Oryza sativa anthranilate phosphoribosyltransferase (LOC_Os03g03450)

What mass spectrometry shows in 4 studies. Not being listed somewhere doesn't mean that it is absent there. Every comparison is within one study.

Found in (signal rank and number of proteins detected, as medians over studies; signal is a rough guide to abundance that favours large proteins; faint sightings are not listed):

  leaf (Oryza sativa with Magnaporthe oryzae) | #770 of 2300 (1 study)
  leaf | #1500 of 4500 (2 studies)
  anther | #1000 of 1600 (1 study)
  shoot | #2600 of 4300 (1 study)
  shoot (Oryza sativa with Rhizoctonia solani) | #2700 of 4300 (1 study)